## N-acetyltransferase complex ARD1 subunit (NCU08944) in Neurospora crassa

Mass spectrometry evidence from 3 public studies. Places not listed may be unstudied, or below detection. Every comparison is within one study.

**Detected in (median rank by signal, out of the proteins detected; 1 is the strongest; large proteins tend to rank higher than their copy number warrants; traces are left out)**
- conidia — no. 850 of 3600 (1 study)
- mycelium — no. 920 of 3600 (1 study)
- cultured cells — no. 1100 of 3200 (2 studies, 870 to 1200)